**Drosophila melanogaster Pgant4 (N-acetylgalactosaminyltransferase 4)**

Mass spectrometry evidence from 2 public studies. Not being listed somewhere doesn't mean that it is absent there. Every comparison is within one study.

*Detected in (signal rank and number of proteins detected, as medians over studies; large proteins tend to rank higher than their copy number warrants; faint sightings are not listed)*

• midgut: #530 of 2400 (1 study)
• prepupa: #2700 of 6900 (1 study)
• larva: #2700 of 5000 (1 study)